I79_004352 – Heterogeneous nuclear ribonucleoprotein A/B, Cricetulus griseus

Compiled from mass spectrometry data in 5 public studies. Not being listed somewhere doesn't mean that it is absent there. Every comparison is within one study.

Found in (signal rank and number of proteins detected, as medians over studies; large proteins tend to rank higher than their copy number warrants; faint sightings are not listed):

- CHO-K1GS cells: rank 150 of 4700 (1 study)
- CHO-K1 cells: rank 240 of 4400 (3 studies, 170 to 510)

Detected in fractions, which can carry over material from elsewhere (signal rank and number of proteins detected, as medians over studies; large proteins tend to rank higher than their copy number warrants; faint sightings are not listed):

- CHO cells, subcellular fractions pooled: rank 190 of 4600 (1 study)
- CHO cells, culture medium: rank 270 of 1400 (1 study)